**Proteins in healthy human donor liver tissue (rows 1–269 of 4314)**

Liver tissue from healthy organ donors was homogenized in a mild detergent buffer, cleared by low-speed centrifugation, delipidated and digested in gel before label-free mass spectrometry. These livers served as the reference for tissue from patients with glycogen storage disease types Ia and Ib who underwent liver transplantation.

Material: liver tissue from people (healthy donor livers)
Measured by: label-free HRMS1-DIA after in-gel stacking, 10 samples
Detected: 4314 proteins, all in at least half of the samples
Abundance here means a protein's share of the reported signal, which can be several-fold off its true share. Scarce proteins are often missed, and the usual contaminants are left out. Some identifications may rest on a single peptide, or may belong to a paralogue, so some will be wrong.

ADH1B (All-trans-retinol dehydrogenase [NAD(+)] ADH1B) [P00325] | 1.9%
CPS1 (Carbamoyl-phosphate synthase [ammonia], mitochondrial) [P31327] | 1.5%
ACTB (Actin, cytoplasmic 1) [P60709] | 1.5%
GLUD1 (Glutamate dehydrogenase 1, mitochondrial) [P00367] | 1.4%
ADH4 (All-trans-retinol dehydrogenase [NAD(+)] ADH4) [P08319] | 1.4%
GSTA1 (Glutathione S-transferase A1) [P08263] | 1.2%
HMGCS2 (Hydroxymethylglutaryl-CoA synthase, mitochondrial) [P54868] | 1.1%
ALDH1A1 (Aldehyde dehydrogenase 1A1) [P00352] | 1.1%
EPHX1 (Epoxide hydrolase 1) [P07099] | 1%
H4C1 (Histone H4) [P62805] | 0.99%
AGXT (Alanine--glyoxylate aminotransferase) [P21549] | 0.9%
CES1 (Liver carboxylesterase 1) [P23141] | 0.85%
ALDOB (Fructose-bisphosphate aldolase B) [P05062] | 0.84%
ACAA2 (3-ketoacyl-CoA thiolase, mitochondrial) [P42765] | 0.77%
ALDH2 (Aldehyde dehydrogenase, mitochondrial) [P05091] | 0.7%
PEBP1 (Phosphatidylethanolamine-binding protein 1) [P30086] | 0.67%
GAPDH (Glyceraldehyde-3-phosphate dehydrogenase) [P04406] | 0.65%
DCXR (L-xylulose reductase) [Q7Z4W1] | 0.65%
AKR1C1 (Aldo-keto reductase family 1 member C1) [Q04828] | 0.64%
DDT (D-dopachrome decarboxylase) [P30046] | 0.63%
MGST1 (Microsomal glutathione S-transferase 1) [P10620] | 0.61%
LDHA (L-lactate dehydrogenase A chain) [P00338] | 0.6%
ASS1 (Argininosuccinate synthase) [P00966] | 0.6%
ADH1C (Alcohol dehydrogenase 1C) [P00326] | 0.59%
IDH2 (Isocitrate dehydrogenase [NADP], mitochondrial) [P48735] | 0.55%
PRDX6 (Peroxiredoxin-6) [P30041] | 0.54%
EEF1A1 (Elongation factor 1-alpha 1) [P68104] | 0.52%
IDH1 (Isocitrate dehydrogenase [NADP] cytoplasmic) [O75874] | 0.52%
HSP90AB1 (Heat shock protein HSP 90-beta) [P08238] | 0.49%
HSP90B1 (Endoplasmin) [P14625] | 0.46%
UGP2 (UTP--glucose-1-phosphate uridylyltransferase) [Q16851] | 0.46%
SULT2A1 (Sulfotransferase 2A1) [Q06520] | 0.46%
P4HB (Protein disulfide-isomerase) [P07237] | 0.45%
FTL (Ferritin light chain) [P02792] | 0.45%
BHMT (Betaine--homocysteine S-methyltransferase 1) [Q93088] | 0.43%
H2AC11/H2AC7/H2AC20/… (Histone H2A type 1) [P0C0S8] | 0.41%
ATP5F1B (ATP synthase F(1) complex subunit beta, mitochondrial) [P06576] | 0.4%
PPIA (Peptidyl-prolyl cis-trans isomerase A) [P62937] | 0.38%
CAT (Catalase) [P04040] | 0.38%
ACAT1 (Acetyl-CoA acetyltransferase, mitochondrial) [P24752] | 0.37%
GSTA2 (Glutathione S-transferase A2) [P09210] | 0.36%
ATP5F1A (ATP synthase F(1) complex subunit alpha, mitochondrial) [P25705] | 0.36%
ACTA2 (Actin, aortic smooth muscle) [P62736] | 0.36%
HBB (Hemoglobin subunit beta) [P68871] | 0.35%
HSPD1 (60 kDa heat shock protein, mitochondrial) [P10809] | 0.35%
CYB5A (Cytochrome b5) [P00167] | 0.35%
FABP1 (Fatty acid-binding protein, liver) [P07148] | 0.34%
ALDH1L1 (Cytosolic 10-formyltetrahydrofolate dehydrogenase) [O75891] | 0.34%
PRDX1 (Peroxiredoxin-1) [Q06830] | 0.33%
NNMT (Nicotinamide N-methyltransferase) [P40261] | 0.31%
PC (Pyruvate carboxylase, mitochondrial) [P11498] | 0.31%
ARG1 (Arginase-1) [P05089] | 0.3%
ACADSB (Short/branched chain specific acyl-CoA dehydrogenase, mitochondrial) [P45954] | 0.29%
CYP2C9 (Cytochrome P450 2C9) [P11712] | 0.29%
ACSL1 (Long-chain-fatty-acid--CoA ligase 1) [P33121] | 0.28%
GSTO1 (Glutathione S-transferase omega-1) [P78417] | 0.27%
MAT1A (S-adenosylmethionine synthase isoform type-1) [Q00266] | 0.27%
ABAT (4-aminobutyrate aminotransferase, mitochondrial) [P80404] | 0.27%
PDIA3 (Protein disulfide-isomerase A3) [P30101] | 0.27%
DECR1 (2,4-dienoyl-CoA reductase [(3E)-enoyl-CoA-producing], mitochondrial) [Q16698] | 0.27%
TUBA1B (Tubulin alpha-1B chain) [P68363] | 0.25%
GOT1 (Aspartate aminotransferase, cytoplasmic) [P17174] | 0.25%
CYP2E1 (Cytochrome P450 2E1) [P05181] | 0.25%
FBP2 (Fructose-1,6-bisphosphatase isozyme 2) [O00757] | 0.25%
HSPE1 (10 kDa heat shock protein, mitochondrial) [P61604] | 0.25%
PGK1 (Phosphoglycerate kinase 1) [P00558] | 0.24%
PCK2 (Phosphoenolpyruvate carboxykinase [GTP], mitochondrial) [Q16822] | 0.24%
MDH2 (Malate dehydrogenase, mitochondrial) [P40926] | 0.24%
FTCD (Formimidoyltransferase-cyclodeaminase) [O95954] | 0.24%
ALDH4A1 (Delta-1-pyrroline-5-carboxylate dehydrogenase, mitochondrial) [P30038] | 0.24%
CA2 (Carbonic anhydrase 2) [P00918] | 0.24%
KRT8 (Keratin, type II cytoskeletal 8) [P05787] | 0.24%
TKFC (Triokinase/FMN cyclase) [Q3LXA3] | 0.23%
SHMT1 (Serine hydroxymethyltransferase, cytosolic) [P34896] | 0.23%
MTHFD1 (C-1-tetrahydrofolate synthase, cytoplasmic) [P11586] | 0.23%
CALR (Calreticulin) [P27797] | 0.23%
GRHPR (Glyoxylate reductase/hydroxypyruvate reductase) [Q9UBQ7] | 0.23%
AOX1 (Aldehyde oxidase) [Q06278] | 0.22%
PFN1 (Profilin-1) [P07737] | 0.22%
PPIB (Peptidyl-prolyl cis-trans isomerase B) [P23284] | 0.22%
NAMPT (Nicotinamide phosphoribosyltransferase) [P43490] | 0.22%
UGT1A9 (UDP-glucuronosyltransferase 1A9) [O60656] | 0.22%
RDH16 (Retinol dehydrogenase 16) [O75452] | 0.22%
ADH1A (Alcohol dehydrogenase 1A) [P07327] | 0.22%
CTSD (Cathepsin D) [P07339] | 0.21%
UGDH (UDP-glucose 6-dehydrogenase) [O60701] | 0.21%
GOT2 (Aspartate aminotransferase, mitochondrial) [P00505] | 0.21%
SELENBP1 (Methanethiol oxidase) [Q13228] | 0.21%
HADHB (Trifunctional enzyme subunit beta, mitochondrial) [P55084] | 0.21%
ALDH6A1 (Methylmalonate-semialdehyde/malonate-semialdehyde dehydrogenase [acylating], mitochondrial) [Q02252] | 0.21%
ECH1 (Delta(3,5)-Delta(2,4)-dienoyl-CoA isomerase, mitochondrial) [Q13011] | 0.21%
HP (Haptoglobin) [P00738] | 0.2%
CYP3A4 (Cytochrome P450 3A4) [P08684] | 0.2%
H3-3A (Histone H3.3) [P84243] | 0.2%
CRYZ (Quinone oxidoreductase) [Q08257] | 0.2%
HSPA5 (Endoplasmic reticulum chaperone BiP) [P11021] | 0.19%
ACAA1 (3-ketoacyl-CoA thiolase, peroxisomal) [P09110] | 0.19%
HPD (4-hydroxyphenylpyruvate dioxygenase) [P32754] | 0.19%
SLC25A5 (ADP/ATP translocase 2) [P05141] | 0.19%
FH (Fumarate hydratase, mitochondrial) [P07954] | 0.19%
HSD17B6 (17-beta-hydroxysteroid dehydrogenase type 6) [O14756] | 0.19%
PGM1 (Phosphoglucomutase-1) [P36871] | 0.19%
RIDA (2-iminobutanoate/2-iminopropanoate deaminase) [P52758] | 0.19%
FBP1 (Fructose-1,6-bisphosphatase 1) [P09467] | 0.19%
HSPA1A/HSPA1B (Heat shock 70 kDa protein 1A) [P0DMV8] | 0.18%
CNDP2 (Cytosolic non-specific dipeptidase) [Q96KP4] | 0.18%
HADH (Hydroxyacyl-coenzyme A dehydrogenase, mitochondrial) [Q16836] | 0.18%
PTGR1 (Prostaglandin reductase 1) [Q14914] | 0.18%
HADHA (Trifunctional enzyme subunit alpha, mitochondrial) [P40939] | 0.18%
KHK (Ketohexokinase) [P50053] | 0.18%
UGT2B7 (UDP-glucuronosyltransferase 2B7) [P16662] | 0.17%
EHHADH (Peroxisomal bifunctional enzyme) [Q08426] | 0.17%
FMO3 (Flavin-containing monooxygenase 3) [P31513] | 0.17%
PDIA4 (Protein disulfide-isomerase A4) [P13667] | 0.17%
ADH6 (Alcohol dehydrogenase 6) [P28332] | 0.17%
HSD17B4 (Peroxisomal multifunctional enzyme type 2) [P51659] | 0.17%
UGT2B17 (UDP-glucuronosyltransferase 2B17) [O75795] | 0.17%
UGT2B4 (UDP-glucuronosyltransferase 2B4) [P06133] | 0.17%
PARK7 (Parkinson disease protein 7) [Q99497] | 0.16%
PRDX4 (Peroxiredoxin-4) [Q13162] | 0.16%
ACSM2B (Acyl-coenzyme A synthetase ACSM2B, mitochondrial) [Q68CK6] | 0.16%
HNRNPA2B1 (Heterogeneous nuclear ribonucleoproteins A2/B1) [P22626] | 0.16%
SORD (Sorbitol dehydrogenase) [Q00796] | 0.16%
HSPA8 (Heat shock cognate 71 kDa protein) [P11142] | 0.16%
ETFA (Electron transfer flavoprotein subunit alpha, mitochondrial) [P13804] | 0.16%
MAT2A (S-adenosylmethionine synthase isoform type-2) [P31153] | 0.16%
AKR1D1 (Aldo-keto reductase family 1 member D1) [P51857] | 0.15%
LAP3 (Cytosol aminopeptidase) [P28838] | 0.15%
ECHS1 (Enoyl-CoA hydratase, mitochondrial) [P30084] | 0.15%
AKR1C3 (Aldo-keto reductase family 1 member C3) [P42330] | 0.15%
CD81 (CD81 antigen) [P60033] | 0.15%
TUBB3 (Tubulin beta-3 chain) [Q13509] | 0.15%
HBA1 (Hemoglobin subunit alpha) [P69905] | 0.15%
VDAC1 (Non-selective voltage-gated ion channel VDAC1) [P21796] | 0.15%
TPI1 (Triosephosphate isomerase) [P60174] | 0.15%
ETFB (Electron transfer flavoprotein subunit beta) [P38117] | 0.15%
FGG (Fibrinogen gamma chain) [P02679] | 0.15%
TMT1A (Thiol S-methyltransferase TMT1A) [Q9H8H3] | 0.14%
MDH1 (Malate dehydrogenase, cytoplasmic) [P40925] | 0.14%
MTTP (Microsomal triglyceride transfer protein large subunit) [P55157] | 0.14%
SULT1A1 (Sulfotransferase 1A1) [P50225] | 0.14%
PYGL (Glycogen phosphorylase, liver form) [P06737] | 0.14%
GPI (Glucose-6-phosphate isomerase) [P06744] | 0.14%
PHB2 (Prohibitin-2) [Q99623] | 0.14%
UGT1A4 (UDP-glucuronosyltransferase 1A4) [P22310] | 0.14%
GLYAT (Glycine N-acyltransferase) [Q6IB77] | 0.13%
ACTN1 (Alpha-actinin-1) [P12814] | 0.13%
GDI2 (Rab GDP dissociation inhibitor beta) [P50395] | 0.13%
CANX (Calnexin) [P27824] | 0.13%
GATM (Glycine amidinotransferase, mitochondrial) [P50440] | 0.13%
ADH5 (Alcohol dehydrogenase class-3) [P11766] | 0.13%
ACY1 (Aminoacylase-1) [Q03154] | 0.13%
HSP90AA1 (Heat shock protein HSP 90-alpha) [P07900] | 0.13%
MT-ATP6 (ATP synthase F(0) complex subunit a) [P00846] | 0.13%
MAOB (Amine oxidase [flavin-containing] B) [P27338] | 0.13%
CCT5 (T-complex protein 1 subunit epsilon) [P48643] | 0.13%
AKR1C4 (Aldo-keto reductase family 1 member C4) [P17516] | 0.13%
FASN (Fatty acid synthase) [P49327] | 0.13%
SF3A1 (Splicing factor 3A subunit 1) [Q15459] | 0.13%
HSD11B1 (11-beta-hydroxysteroid dehydrogenase 1) [P28845] | 0.13%
SOD2 (Superoxide dismutase [Mn], mitochondrial) [P04179] | 0.12%
GANAB (Neutral alpha-glucosidase AB) [Q14697] | 0.12%
CYP2A6 (Cytochrome P450 2A6) [P11509] | 0.12%
AGL (Glycogen debranching enzyme) [P35573] | 0.12%
CYB5R3 (NADH-cytochrome b5 reductase 3) [P00387] | 0.12%
RDX (Radixin) [P35241] | 0.12%
CMBL (Carboxymethylenebutenolidase homolog) [Q96DG6] | 0.12%
AKR1C2 (Aldo-keto reductase family 1 member C2) [P52895] | 0.12%
KRT18 (Keratin, type I cytoskeletal 18) [P05783] | 0.12%
CBR1 (Carbonyl reductase [NADPH] 1) [P16152] | 0.12%
ACADVL (Very long-chain specific acyl-CoA dehydrogenase, mitochondrial) [P49748] | 0.12%
PRDX2 (Peroxiredoxin-2) [P32119] | 0.12%
MYH9 (Myosin-9) [P35579] | 0.12%
FTH1 (Ferritin heavy chain) [P02794] | 0.12%
OTC (Ornithine transcarbamylase, mitochondrial) [P00480] | 0.12%
LMAN2 (Vesicular integral-membrane protein VIP36) [Q12907] | 0.11%
ASL (Argininosuccinate lyase) [P04424] | 0.11%
YWHAB (14-3-3 protein beta/alpha) [P31946] | 0.11%
FAH (Fumarylacetoacetase) [P16930] | 0.11%
PYGM (Glycogen phosphorylase, muscle form) [P11217] | 0.11%
CYP2C8 (Cytochrome P450 2C8) [P10632] | 0.11%
POR (NADPH--cytochrome P450 reductase) [P16435] | 0.11%
TUBB4B (Tubulin beta-4B chain) [P68371] | 0.11%
RAB1B (Ras-related protein Rab-1B) [Q9H0U4] | 0.11%
TST (Thiosulfate sulfurtransferase) [Q16762] | 0.11%
RPS9 (Small ribosomal subunit protein uS4) [P46781] | 0.11%
AHCY (Adenosylhomocysteinase) [P23526] | 0.11%
ACO1 (Cytoplasmic aconitate hydratase) [P21399] | 0.11%
PGAM1 (Phosphoglycerate mutase 1) [P18669] | 0.11%
SLC27A5 (Long-chain fatty acid transport protein 5) [Q9Y2P5] | 0.11%
AIFM1 (Apoptosis-inducing factor 1, mitochondrial) [O95831] | 0.1%
GLDC (Glycine dehydrogenase (decarboxylating), mitochondrial) [P23378] | 0.1%
SND1 (Staphylococcal nuclease domain-containing protein 1) [Q7KZF4] | 0.1%
PGD (6-phosphogluconate dehydrogenase, decarboxylating) [P52209] | 0.1%
TGM2 (Protein-glutamine gamma-glutamyltransferase 2) [P21980] | 0.1%
HSPB1 (Heat shock protein beta-1) [P04792] | 0.1%
PCCB (Propionyl-CoA carboxylase beta chain, mitochondrial) [P05166] | 0.1%
RPS20 (Small ribosomal subunit protein uS10) [P60866] | 0.1%
ACADM (Medium-chain specific acyl-CoA dehydrogenase, mitochondrial) [P11310] | 0.1%
HSD17B10 (3-hydroxyacyl-CoA dehydrogenase type-2) [Q99714] | 0.1%
SCP2 (Sterol carrier protein 2) [P22307] | 0.1%
EEF2 (Elongation factor 2) [P13639] | 0.1%
NIPSNAP1 (Protein NipSnap homolog 1) [Q9BPW8] | 0.1%
MT-CO2 (Cytochrome c oxidase subunit 2) [P00403] | 0.099%
EIF4A1 (Eukaryotic initiation factor 4A-I) [P60842] | 0.099%
ACAT2 (Acetyl-CoA acetyltransferase, cytosolic) [Q9BWD1] | 0.098%
SERPINA1 (Alpha-1-antitrypsin) [P01009] | 0.098%
H1-2 (Histone H1.2) [P16403] | 0.097%
ALAD (Delta-aminolevulinic acid dehydratase) [P13716] | 0.097%
ANXA6 (Annexin A6) [P08133] | 0.097%
MIF (Macrophage migration inhibitory factor) [P14174] | 0.097%
PDIA6 (Protein disulfide-isomerase A6) [Q15084] | 0.097%
SLC25A3 (Solute carrier family 25 member 3) [Q00325] | 0.096%
AKR1A1 (Aldo-keto reductase family 1 member A1) [P14550] | 0.096%
TUBB (Tubulin beta chain) [P07437] | 0.096%
ALDH9A1 (4-trimethylaminobutyraldehyde dehydrogenase) [P49189] | 0.095%
ABHD14B (Putative protein-lysine deacylase ABHD14B) [Q96IU4] | 0.095%
ALDH7A1 (Alpha-aminoadipic semialdehyde dehydrogenase) [P49419] | 0.094%
APMAP (Adipocyte plasma membrane-associated protein) [Q9HDC9] | 0.093%
ACY3 (N-acyl-aromatic-L-amino acid amidohydrolase (carboxylate-forming)) [Q96HD9] | 0.093%
AK2 (Adenylate kinase 2, mitochondrial) [P54819] | 0.092%
RPS18 (Small ribosomal subunit protein uS13) [P62269] | 0.092%
CES2 (Cocaine esterase) [O00748] | 0.092%
RAB33B (Ras-related protein Rab-33B) [Q9H082] | 0.091%
BAAT (Bile acid-CoA:amino acid N-acyltransferase) [Q14032] | 0.09%
SHMT2 (Serine hydroxymethyltransferase, mitochondrial) [P34897] | 0.088%
RPN1 (Dolichyl-diphosphooligosaccharide--protein glycosyltransferase subunit 1) [P04843] | 0.088%
PHGDH (D-3-phosphoglycerate dehydrogenase) [O43175] | 0.088%
ACOT1 (Acyl-coenzyme A thioesterase 1) [Q86TX2] | 0.087%
TXNDC5 (Thioredoxin domain-containing protein 5) [Q8NBS9] | 0.087%
ALDH5A1 (Succinate-semialdehyde dehydrogenase, mitochondrial) [P51649] | 0.087%
EEF1G (Elongation factor 1-gamma) [P26641] | 0.087%
PRDX3 (Thioredoxin-dependent peroxide reductase, mitochondrial) [P30048] | 0.086%
RPS25 (Small ribosomal subunit protein eS25) [P62851] | 0.086%
PBLD (Phenazine biosynthesis-like domain-containing protein) [P30039] | 0.086%
MAOA (Amine oxidase [flavin-containing] A) [P21397] | 0.086%
RPS3 (Small ribosomal subunit protein uS3) [P23396] | 0.085%
TKT (Transketolase) [P29401] | 0.084%
COX6A1 (Cytochrome c oxidase subunit 6A1, mitochondrial) [P12074] | 0.084%
ECI2 (Enoyl-CoA delta isomerase 2) [O75521] | 0.084%
PAH (Phenylalanine-4-hydroxylase) [P00439] | 0.083%
ENO1 (Alpha-enolase) [P06733] | 0.083%
DPYS (Dihydropyrimidinase) [Q14117] | 0.083%
RPL10A (Large ribosomal subunit protein uL1) [P62906] | 0.083%
UGT2B15 (UDP-glucuronosyltransferase 2B15) [P54855] | 0.083%
UQCRC1 (Cytochrome b-c1 complex subunit 1, mitochondrial) [P31930] | 0.083%
ALB (Albumin) [P02768] | 0.083%
GATD3 (Glutamine amidotransferase-like class 1 domain-containing protein 3, mitochondrial) [P0DPI2] | 0.082%
NME2 (Nucleoside diphosphate kinase B) [P22392] | 0.082%
VCP (Transitional endoplasmic reticulum ATPase) [P55072] | 0.081%
EPHX2 (Bifunctional epoxide hydrolase 2) [P34913] | 0.081%
HNRNPU (Heterogeneous nuclear ribonucleoprotein U) [Q00839] | 0.081%
AKR7A3 (Aldo-keto reductase family 7 member A3) [O95154] | 0.081%
FLNB (Filamin-B) [O75369] | 0.08%
IQGAP2 (Ras GTPase-activating-like protein IQGAP2) [Q13576] | 0.08%
GSTK1 (Glutathione S-transferase kappa 1) [Q9Y2Q3] | 0.08%
ERP29 (Endoplasmic reticulum resident protein 29) [P30040] | 0.079%
CBS (Cystathionine beta-synthase) [P35520] | 0.079%
HIBCH (3-hydroxyisobutyryl-CoA hydrolase, mitochondrial) [Q6NVY1] | 0.078%
RPS16 (Small ribosomal subunit protein uS9) [P62249] | 0.078%
NMNAT1 (Nicotinamide/nicotinic acid mononucleotide adenylyltransferase 1) [Q9HAN9] | 0.078%
NNT (NAD(P) transhydrogenase, mitochondrial) [Q13423] | 0.078%
PKLR (Pyruvate kinase PKLR) [P30613] | 0.077%
RPS4X (Small ribosomal subunit protein eS4, X isoform) [P62701] | 0.077%
MPST (3-mercaptopyruvate sulfurtransferase) [P25325] | 0.076%
GSTM1 (Glutathione S-transferase Mu 1) [P09488] | 0.076%
ANXA5 (Annexin A5) [P08758] | 0.076%
HAO1 (2-Hydroxyacid oxidase 1) [Q9UJM8] | 0.076%
SULT1A3/SULT1A4 (Sulfotransferase 1A3) [P0DMM9] | 0.076%

The most abundant proteins are hepatocyte enzymes: alcohol and aldehyde dehydrogenases, carbamoyl-phosphate synthase 1 and argininosuccinate synthase of the urea cycle, glutamate dehydrogenase, ketogenic HMG-CoA synthase 2 and aldolase B. Detoxification enzymes such as glutathione S-transferases, epoxide hydrolase and carboxylesterase 1 are also prominent. Hemoglobin and smooth muscle actin reflect blood and vessel walls retained in the tissue.